exosc10 (Exosome complex component 10), Danio rerio [F1Q5Q7]

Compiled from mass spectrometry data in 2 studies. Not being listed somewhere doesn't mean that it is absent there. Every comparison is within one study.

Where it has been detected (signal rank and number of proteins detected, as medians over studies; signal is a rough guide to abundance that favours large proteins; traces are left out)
- PAC2 cells [rank 2100 of 6400 (1 study)]
- liver [rank 3200 of 5200 (1 study)]

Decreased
- day 14 (stationary phase) vs day 8 (exponential phase) [zebrafish PAC2 embryonic cell line cultured cells]: 1.5-fold (n=4)
- day 28 (late stationary phase) vs day 4 (early exponential phase) [zebrafish PAC2 embryonic cell line cultured cells]: 1.7-fold (n=3)
- day 18 (early stationary phase) vs day 7 (mid-exponential phase) [zebrafish PAC2 embryonic cell line cultured cells]: 1.7-fold (n=3)